SLIT2 Slit homolog 2 protein in Homo sapiens

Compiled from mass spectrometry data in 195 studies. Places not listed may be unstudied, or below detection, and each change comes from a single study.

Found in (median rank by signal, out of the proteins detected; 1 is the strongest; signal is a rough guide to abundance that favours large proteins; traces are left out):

  COR-L24 cells: rank 650 of 8500 (1 study)
  1BR3-hTERT cells: rank 1100 of 7400 (1 study)
  Ewing sarcoma cells: rank 1400 of 7300 (1 study)
  HFFF-TERT fibroblasts (Homo sapiens with human cytomegalovirus): rank 1600 of 5800 (1 study)
  HFFF-TERT fibroblasts: rank 1800 of 6900 (2 studies, 1100 to 2400)
  mesangial cells: rank 1800 of 6800 (1 study)
  Tig120 fibroblasts: rank 1300 of 3500 (1 study)
  choroid plexus organoids: rank 1800 of 6300 (1 study)
  HFFF-TERT fibroblasts (Homo sapiens with Vaccinia virus): rank 2000 of 6900 (2 studies, 1300 to 2600)
  HFF cells infected with parasites (Toxoplasma gondii with Homo sapiens): rank 1500 of 4000 (1 study)
  skin fibroblasts: rank 1500 of 4100 (5 studies, 900 to 3600)
  Flp-In 293 cells: rank 2100 of 7700 (1 study)
  iPSC-derived neural cells: rank 2300 of 8300 (1 study)
  amniotic fluid: rank 1100 of 1800 (1 study)
  sperm: rank 1900 of 5600 (2 studies, 640 to 3200)
  iPSC-derived cardioids: rank 1800 of 4600 (1 study)
  stem cell-derived cardiomyocyte aggregates: rank 1800 of 4000 (1 study)
  iPSC-derived cardiac cells: rank 2300 of 6800 (1 study)
  LM2 cells: rank 2500 of 7400 (1 study)
  iPSC-derived endothelial cells: rank 2400 of 6700 (1 study)
  lentoid bodies: rank 2800 of 8700 (1 study)
  dentate gyrus: rank 2100 of 4900 (1 study)
  U251 cells: rank 2100 of 4500 (2 studies, 1700 to 2400)
  cultured adipocytes: rank 2400 of 6000 (1 study)
  BT-549 cells: rank 2700 of 7500 (1 study)
  iPSC-derived astrocytes (Homo sapiens with JC polyomavirus): rank 2700 of 7600 (1 study)
  cerebral organoids: rank 2600 of 6800 (5 studies, 1800 to 3600)
  HPAC cells: rank 2500 of 6100 (1 study)
  Flp-In T-REx 293 cells: rank 3100 of 8300 (1 study)
  dermal fibroblasts: rank 2600 of 5800 (4 studies, 1500 to 5000)
  BJ-5ta cells: rank 2700 of 6400 (1 study)
  iPSC-derived cortical neurons: rank 2600 of 5500 (2 studies, 2400 to 2800)
  HFFF2 cells: rank 2900 of 6700 (1 study)
  SK-N-SH cells: rank 2000 of 3300 (1 study)
  cortical organoids: rank 2500 of 4800 (1 study)
  nasal epithelium ALI culture: rank 2300 of 4300 (1 study)
  osteosarcoma cells: rank 3000 of 7100 (1 study)
  retinal pigment epithelium: rank 3100 of 7100 (1 study)
  HEK293 cells: rank 3200 of 7100 (19 studies, middle half 1900 to 4400)
  fibroblasts (Homo sapiens with Murine respirovirus): rank 3200 of 7300 (1 study)
  bone marrow mesenchymal stem cells: rank 3200 of 7100 (1 study)
  fibroblasts: rank 3200 of 7300 (3 studies, 2900 to 4200)
  QBI-293 cells: rank 3200 of 7000 (1 study)
  kidney organoids: rank 2300 of 3500 (1 study)
  nasal epithelium ALI culture (Homo sapiens with Severe acute respiratory syndrome coronavirus 2): rank 2600 of 4300 (1 study)
  osteoblasts: rank 3300 of 7100 (1 study)
  DKFZ-BT66 cells: rank 3000 of 5700 (1 study)
  iPSC-derived dopaminergic neurons: rank 3800 of 8800 (1 study)
  cardiac organoids: rank 2900 of 5100 (2 studies, 2500 to 3300)
  dental pulp stem cells: rank 2800 of 4400 (1 study)
  HCT116 cells: rank 4400 of 11000 (1 study)
  HFF-1 cells: rank 3600 of 7200 (2 studies, 3000 to 4200)
  embryoid bodies: rank 4000 of 9000 (1 study)
  HEK293T cells: rank 3600 of 7200 (17 studies, middle half 2700 to 4400)
  293T cells: rank 3100 of 5400 (2 studies, 2200 to 4000)
  pancreatic tumor: rank 4000 of 8200 (2 studies, 2700 to 5400)
  aortic endothelial cells: rank 4100 of 8600 (1 study)
  SUM159PT cells: rank 3700 of 6800 (2 studies, 3400 to 4000)
  iPSC-derived cardiomyocytes: rank 4200 of 8500 (2 studies, 4100 to 4400)
  valve interstitial cells: rank 4000 of 7600 (1 study)
  prefrontal cortex: rank 4300 of 8500 (1 study)
  293T cells (Homo sapiens with Severe acute respiratory syndrome coronavirus 2): rank 4100 of 7600 (1 study)
  mesenchymal stem cells: rank 3700 of 6300 (1 study)
  prostate cancer cells: rank 4400 of 8400 (2 studies, 4400 to 4500)
  Huh7 cells: rank 4800 of 9800 (3 studies, 4700 to 4900)
  Ishikawa cells: rank 4100 of 6800 (1 study)
  D283 Med cells: rank 4900 of 9600 (1 study)
  foreskin fibroblasts: rank 4200 of 7200 (1 study)
  iPSC-derived midbrain progenitor cells: rank 4200 of 6700 (1 study)
  HUVEC: rank 4800 of 8900 (2 studies, 4300 to 5400)
  PC-3 cells: rank 4900 of 9000 (1 study)
  T-REx-293 cells: rank 5000 of 8900 (1 study)
  LS180 cells: rank 5500 of 11000 (1 study)
  kidney tubulointerstitium: rank 4300 of 6800 (1 study)
  giant cell tumor of bone cells: rank 4500 of 7000 (1 study)
  TIG-3 cells: rank 4400 of 6700 (1 study)
  IMR-90 cells: rank 4700 of 7500 (1 study)
  white matter: rank 4500 of 6900 (1 study)
  embryonic stem cells: rank 5100 of 9000 (1 study)
  Huh7 cells (Homo sapiens with Severe acute respiratory syndrome coronavirus 2): rank 4900 of 7600 (1 study)
  brain endothelial cells: rank 5200 of 8500 (1 study)
  fibroblasts (Homo sapiens with Human betaherpesvirus 5): rank 4700 of 6900 (1 study)
  HEK293 Flp-In cells: rank 5200 of 8400 (1 study)
  SH-SY5Y cells: rank 5500 of 8600 (2 studies, 5500 to 5600)
  colorectal tumor: rank 6000 of 10000 (1 study)
  LPS141 cells: rank 5700 of 8200 (1 study)
  1321N1 cells: rank 6700 of 11000 (1 study)
  NCI-H660 cells: rank 6300 of 9500 (1 study)
  SK-MEL-28 cells: rank 6900 of 11000 (1 study)

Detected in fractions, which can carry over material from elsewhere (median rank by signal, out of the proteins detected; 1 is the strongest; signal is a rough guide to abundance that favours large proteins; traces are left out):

  HEK293 cells, culture medium: rank 18 of 1300 (1 study)
  LAPC-4 cells, extracellular vesicles: rank 65 of 5600 (1 study)
  HEK293T cells, culture medium: rank 53 of 1600 (1 study)
  breast fibroblasts, extracellular vesicles: rank 49 of 1100 (1 study)
  HFFF-TERT fibroblasts, cell surface: rank 75 of 1200 (1 study)
  HEK293T cells, extracellular vesicles: rank 160 of 2300 (4 studies, 29 to 190)
  plasma cells, cell surface: rank 210 of 3500 (1 study)
  fibroblasts, organelles (Homo sapiens with Murine respirovirus): rank 350 of 6700 (1 study)
  fibroblasts, organelles: rank 390 of 6700 (1 study)
  iPSC-derived cardiomyocytes, culture medium: rank 190 of 1500 (1 study)
  pancreatic stellate cells, culture medium: rank 160 of 1100 (1 study)
  MCF10A cells, extracellular vesicles: rank 160 of 1000 (1 study)
  HF-TERT fibroblasts, cell surface (Homo sapiens with human cytomegalovirus): rank 220 of 1700 (1 study)
  WI-26 fibroblasts, culture medium: rank 400 of 2000 (1 study)
  fibroblasts, nucleus (Homo sapiens with Murine respirovirus): rank 790 of 6600 (1 study)
  fibroblasts, nucleus: rank 810 of 6600 (1 study)
  SUP-B15 cells, cell surface: rank 480 of 2300 (1 study)
  HEK293T cells, lysosomes: rank 600 of 2700 (1 study)
  MDA-MB-231 cells, culture medium: rank 630 of 2800 (2 studies, 590 to 670)
  ASC52telo cells, extracellular vesicles: rank 760 of 3700 (1 study)
  HEK293F cells, nucleus: rank 1300 of 5100 (1 study)
  HEK293 cells, mitochondria: rank 1500 of 5200 (2 studies, 1000 to 2100)

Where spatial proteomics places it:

  plasma membrane: HEK293 cells, SGBS preadipocytes, iNeurons
  endoplasmic reticulum lumen (UniProt gives secreted): HEK293 cells
  Golgi apparatus, including endosome and lysosome (UniProt gives secreted): NCI-H322 cells

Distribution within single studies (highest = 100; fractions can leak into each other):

  BT-549 cells 100, HCC1937 cells 13, HCC1569 cells 13, MCF7 cells 12, down to LCC2 cells 9
  CAL-51 cells 100, HCC1143 cells 23, HCC38 cells 20, MCF7 cells 13, down to T47D cells 10
  BT-549 cells 100, HCC1937 cells 32, MDA-MB-231 cells 30, SUM185PE cells 29, down to MDA-MB-468 cells 24
  foreskin fibroblasts 100, embryoid bodies 89, embryonic stem cells 51
  foreskin fibroblasts 100, embryoid bodies 32, embryonic stem cells 26
  SUP-B15 cells cell surface 100, REH cells cell surface 2, EBV B lymphoblastoid cells cell surface 1
  SUP-B15 cells 100, HAL-01 cells 40, COG-LL-402h cells 33, Kasumi-9 cells 27, down to MOLT-3 cells 2
  COR-L24 cells 100, TT cells 1
  fractions of trophectoderm stem cells: extracellular vesicles 100
  HEK293T cells 100, U2OS cells 9, RPE1 cells 5, HCT116 cells 4
  HPAC cells 100, SW1990 cells 12, PANC-1 cells 9
  fractions of HEK293T cells: REEP5-positive ER membrane vesicles 100, microsomes 41, whole 31
  fractions of HEK293T cells: SEC61b-positive ER membrane vesicles 100, microsomes 57, whole 26
  fractions of MDA-MB-231 cells: large extracellular vesicles 100, small extracellular vesicles 52, motile vesicles 15, blebbisomes 6

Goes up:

  embryoid body differentiation vs undifferentiated stem cells, in embryoid bodies differentiated from human H9 embryonic stem cells vs human H9 embryonic stem cells: 1.7x (n=3)
  chloroquine vs untreated, in human Hap1 cells: 2.5x (n=2)
  HA-tagged Orf9b expression vs mock, in TOM70 knockdown cells, in human HEK293 cells grown on galactose medium: 2.2x (n=4)
  AOX expression in COX6B1 knockout vs COX6B1 knockout, in human HEK293 cells: 2.1x (n=3)
  chronic heat stress 39 °C for 1 day vs 37 °C, wild type, in human HEK293T cells: 1.9x (n=3)
  chronic heat stress 39 °C for 4 days vs 37 °C, wild type, in human HEK293T cells: 8.4x (n=3)
  chronic heat stress 39 °C for 4 days vs 37 °C, Hsp90α knockout, in human HEK293T cells: 3.7x (n=3)
  chronic heat stress 39 °C for 4 days vs 37 °C, Hsp90β knockout, in human HEK293T cells: 2.4x (n=3)
  cPDS vs untreated, in human HEK293T cells: 2x (n=5)
  MG132 vs DMSO in complete medium, in human HEK293T cells: 2.1x (n=4)
  cysteine-free vs cysteine-containing medium, non-targeting siRNA, in human HEK293T cells: 2.2x (n=3)
  cysteine-free vs cysteine-containing medium, LRRC58 siRNA, in human HEK293T cells: 2.4x (n=3)
  MG132 (from 2 h after infection) vs no MG132, in vaccinia virus infection at 12 h, in human HFFF-TERT fibroblasts: 1.4x (n=3)
  Ngn2-induced neurons (18 days) vs hiPSCs, in human hiPSC-derived Ngn2-induced neurons vs human hiPSCs: 7x (n=2)
  day 6 vs day 0 of neuronal differentiation, in H9 human embryonic stem cells differentiating into induced neurons by NGN2 induction: 1.8x (n=2)
  day 10 vs day 0 of neuronal differentiation, in H9 human embryonic stem cells differentiating into induced neurons by NGN2 induction: 1.5x (n=2)
  day 7 of neuronal induction vs undifferentiated iPSCs, in human iPSC-derived cells carrying doxycycline-inducible NGN2, cultured feeder-free: 7.4x (n=3)
  day 14 of neuronal induction vs undifferentiated iPSCs, in human iPSC-derived cells carrying doxycycline-inducible NGN2, cultured feeder-free: 5.5x (n=3)
  day 17 of differentiation vs day 0, in human induced pluripotent stem cells differentiated into keratinocytes in culture: quantified only in Day 17 (n=5)
  day 14 of neuronal differentiation vs undifferentiated iPSCs, in human KOLF2.1J iPSCs differentiated into neurons in culture: 2.8x (n=5)
  day 21 of neuronal differentiation vs undifferentiated iPSCs, in human KOLF2.1J iPSCs differentiated into neurons in culture: 5.8x (n=5)
  day 28 of neuronal differentiation vs undifferentiated iPSCs, in human KOLF2.1J iPSCs differentiated into neurons in culture: 5.4x (n=5)
  triciribine (24 h) vs DMSO (24 h), in human KASUMI-2 acute lymphoblastic leukemia cells: 1.3x (n=4)
  palbociclib (7 days) vs DMSO, in serum-containing medium, in human MDA-MB-231 breast cancer cells: 1.5x (n=2)
  day 3 vs day 0 of neuronal induction, 2D culture, in human ReNcell neural stem cells differentiated into neurons: 2.2x (n=2)
  day 8 vs day 0 of neuronal induction, 2D culture, in human ReNcell neural stem cells differentiated into neurons: 1.7x (n=2)
  day 18 vs day 0 of neuronal induction, 3D culture, in human ReNcell neural stem cells differentiated into neurons: 1.7x (n=2)
  10 µM TBBPA vs DMSO (8 days), in in vitro differentiated human SGBS adipocytes: 3.2x (n=4)
  10 µM TCBPA vs DMSO (8 days), in in vitro differentiated human SGBS adipocytes: 1.8x (n=4)
  differentiation for 10 days vs undifferentiated, wild type, in human SH-SY5Y neuroblastoma cells: 1.8x (n=3)

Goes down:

  riboflavin-deficient vs 1 µM riboflavin medium, 144 h, in human A375 melanoma cells: 1.6x (n=5)
  SARS-CoV-2 infection (24 h) vs mock, in human A549-ACE2 cells: 1.9x (n=4)
  adrenocortical tumour vs normal adrenal tissue, in adrenal gland tissue from children: 1.8x (n=32)
  CHIR99021 plus IFN-gamma vs IFN-gamma alone, in concentrated conditioned medium of human bone marrow-derived multipotent stromal cells cultured in serum-free medium: 2.1x (n=4)
  novel reassortant OROV infection vs mock, in brain organoids derived from human induced pluripotent stem cells: 3.3x (n=3)
  triple-negative breast tumor vs matched adjacent non-tumor tissue, in surgically resected breast tissue from patients with triple-negative breast cancer: 1.6x (n=9)
  AAV5 triple transfection (72 h) vs mock transfection, in human FreeStyle 293-F (HEK293) suspension cells: 1.5x (n=3)
  KRAS G12D vs wild-type KRAS expression, in human HEK293 Flp-In T-REx cells with tetracycline-induced KRAS-APEX2 fusion: 1.5x (n=3)
  MRPS27 knockout vs wild type, in human HEK293 cells: 2.7x (n=4)
  MRPS31 knockout vs wild type, in human HEK293 cells: 3.4x (n=4)
  ATP5MG-tFT vs ILE-Deg-tFT expression, in human HEK293 Flp-In T-REx cells: quantified only in ILE-Deg-tFT (n=4)
  BI03058451 (1 µM, 24 h) vs DMSO, in human HEK293 cells: 2.5x (n=3)
  cycloheximide (100 µg/ml, 24 h) vs DMSO, in human HEK293 cells: 2.4x (n=3)
  CC-885 (1 µM, 24 h) vs DMSO, in human HEK293 cells: 2.3x (n=3)
  SDHA knockout vs control, in human HEK293 cells: 3.1x (n=3)
  hypoxia (1% O2, 1 week) vs normoxia (21% O2), in human HEK293 wild-type cells: 3.8x (n=3)
  doxycycline-induced SPG7 E409Q vs uninduced (DMSO), in human HEK cells with inducible His-tagged SPG7: 1.6x (n=5)
  DMAC1 knockout vs wild type, in human HEK293T cells: 1.6x (n=3)
  NDUFAF4 knockout vs wild type, in human HEK293T cells: 1.5x (n=3)
  HCMV infection (48 h) vs mock, in wild-type cells, in human HFF-1 foreskin fibroblasts: 2.2x (n=4)
  HCMV infection (72 h) vs mock, in wild-type cells, in human HFF-1 foreskin fibroblasts: 2.3x (n=4)
  vaccinia virus 8 h vs 18 h mock, in human HFFF-TERT fibroblasts: 1.8x (n=3)
  vaccinia virus 18 h vs 18 h mock, in human HFFF-TERT fibroblasts: 2x (n=3)
  MVA infection (4 h) vs mock-infected, in human HFFF-TERT telomerase-immortalised foreskin fibroblasts: 1.4x (n=2)
  MVA infection (8 h) vs mock-infected, in human HFFF-TERT telomerase-immortalised foreskin fibroblasts: 1.7x (n=2)
  MVA infection (12 h) vs mock-infected, in human HFFF-TERT telomerase-immortalised foreskin fibroblasts: 2x (n=2)
  MVA infection (18 h) vs mock-infected, in human HFFF-TERT telomerase-immortalised foreskin fibroblasts: 1.9x (n=2)
  MVA infection with cytosine arabinoside (18 h) vs mock-infected, in human HFFF-TERT telomerase-immortalised foreskin fibroblasts: 1.8x (n=2)
  serum starvation (0.01% FBS, 1 day) vs complete medium, in proliferative early-passage human IMR90 lung fibroblasts: 1.8x (n=3)
  hydrogen peroxide (2 h, lysed 24 h later) vs untreated, in proliferative early-passage human IMR90 lung fibroblasts: 2.7x (n=3)
  8 uM Bortezomib (4 h) vs untreated, proliferative cells, in human IMR90 lung fibroblasts: 1.6x (n=4)
  8 uM Bortezomib (4 h) vs untreated, senescent cells, in human IMR90 lung fibroblasts: 2.1x (n=4)
  day 1 vs day 0 of neuronal differentiation, in H9 human embryonic stem cells differentiating into induced neurons by NGN2 induction: 1.8x (n=2)
  day 8 vs day 0 of neuronal differentiation, in H9 human embryonic stem cells differentiating into induced neurons by NGN2 induction: 1.5x (n=2)
  iPSC 201B7 vs parental dermal fibroblasts, in human induced pluripotent stem cells 201B7 vs human dermal fibroblasts HDF1388 in culture: 1.9x (n=3)
  passage 0 vs day 17 of differentiation, in human induced pluripotent stem cells differentiated into keratinocytes in culture: quantified only in Day 17 (n=5)
  day 7 of differentiation vs day 0 iPSCs, in human Ff-I01 iPSCs differentiated into hepatocyte-like cells in 2D culture: 2.6x (n=3)
  day 9 of differentiation vs day 0 iPSCs, in human Ff-I01 iPSCs differentiated into hepatocyte-like cells in 2D culture: 1.6x (n=3)
  day 17 of differentiation vs day 0 iPSCs, in human Ff-I01 iPSCs differentiated into hepatocyte-like cells in 2D culture: 3.8x (n=2)
  day 21 of differentiation vs day 0 iPSCs, in human Ff-I01 iPSCs differentiated into hepatocyte-like cells in 2D culture: 2.1x (n=3)
  erdafitinib-resistant vs parental, in human JMSU1 bladder cancer cells: 2.3x (n=3)
  TGF-β1 vs untreated, in conditioned medium of human LX-2 hepatic stellate cell line: 2.5x (n=4)
  IFNγ (250 U/ml, 48 h) vs untreated, in human MD55A3 melanoma cells: quantified only in Untreated (n=2)
  cisplatin-resistant vs cisplatin-sensitive, in human MDA-MB-231 triple-negative breast cancer cells: 1.5x (n=3)
  palbociclib (7 days) vs DMSO, in serum-free culture medium of human MDA-MB-231 breast cancer cells: 1.4x (n=3)
  TR-57 (150 nM, 48 h) vs DMSO vehicle, in human MDA-MB-231 triple-negative breast cancer cells: 1.8x (n=11)
  radioresistant vs parental (radiosensitive), in human MDA-MB-231 triple-negative breast cancer cells: 4.2x (n=3)
  crenolanib vs PDGFB, in conditioned medium of human pancreatic stellate cells: 1.6x (n=3)
  48 h after enzymatic dissociation vs undissociated monolayer, in human induced pluripotent stem cell-derived retinal pigment epithelium monolayers: 1.8x (n=3)
  rosiglitazone vs DMSO (8 days), in in vitro differentiated human SGBS adipocytes: 1.7x (n=3)
  MZ1-resistant vs parental, in human SUM159 breast cancer cells: 4.3x (n=4)
  10 µM L41 (72 h) vs untreated, in human U251 glioblastoma cells: 1.6x (n=3)

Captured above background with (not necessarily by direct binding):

  3xFLAG-AMBRA1 pull-down vs 3xFLAG alone, both with pevonedistat, in anti-FLAG pull-downs from human BT-12 atypical teratoid rhabdoid tumor cells: 26x (n=5)
  RPAP3 BioID vs EGFP BioID, with FBS, in streptavidin pull-downs of BioID-labelled proteins from human Flp-In T-REx 293 cells: quantified only in RPAP3 FBS (n=3)
  UXT BioID vs EGFP BioID, with FBS, in streptavidin pull-downs of BioID-labelled proteins from human Flp-In T-REx 293 cells: quantified only in UXT FBS (n=3)
  UXT BioID vs EGFP BioID, starvation, in streptavidin pull-downs of BioID-labelled proteins from human Flp-In T-REx 293 cells: quantified only in UXT starved (n=3)
  TMEM192-3xHA vs TMEM192-2xFLAG IP, in parental cells, in lysosome immunoprecipitations from human 293T cells expressing tagged TMEM192: quantified only in PAR HA LysoIP (n=4)
  biotinylated glycoproteins vs non-biotinylated background, TECPR2 mutant cells, in culture medium of human 293T cells: 5.4x (n=4)
  biotinylated glycoproteins vs non-biotinylated background, parental cells, in cell surface of human 293T cells: 69x (n=4)
  biotinylated glycoproteins vs non-biotinylated background, TECPR2 mutant cells, in cell surface of human 293T cells: 140x (n=4)
  GPER1-APEX2 with estradiol vs APEX2-NES control, in streptavidin pull-downs of biotinylated proteins from human HEK293T cells transiently expressing APEX2 fusion proteins: 3.6x (n=3)
  ALMS1-sfGFP pull-down vs untagged control pull-down, in anti-GFP pull-downs from human HEK293T cells: 3.8x (n=7)
  Ac4GalNAz-labelled pull-down vs vehicle (DMSO) pull-down, in streptavidin pull-downs of newly synthesized extracellular matrix proteins from human NCI-H358 lung carcinoma cell tumoroids: quantified only in tumoroid Ac4GalNAz (n=4)

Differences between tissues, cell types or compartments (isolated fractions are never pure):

  CAF secretome vs colorectal cancer cell secretome, in Homo sapiens culture medium: 1.3x higher (n=9)
  P2 subpopulation vs unfractionated bulk sEVs, in Homo sapiens cardiac progenitor cells extracellular vesicles: 7.3x lower (n=4)
  foreskin fibroblasts vs H9 embryonic stem cells, in Homo sapiens: 1.9x higher (n=3)
  foreskin fibroblasts vs HS980 embryonic stem cells, in Homo sapiens: 3.5x higher (n=3)
  nuclear fraction vs cytoplasmic fraction, in Homo sapiens HEK293F cells: 4.1x higher (n=4)
  microsomes vs cell lysate, in human HEK293T cells expressing cleavable epitope-tagged SEC61b: 2.1x higher (n=3)
  MoVes vs small EVs, in extracellular vesicles from human MDA-MB-231 breast cancer cells: 3x lower (n=3)
  extracellular vesicles vs whole cell lysate, in Homo sapiens trophectoderm stem cells: quantified only in EVs (n=6)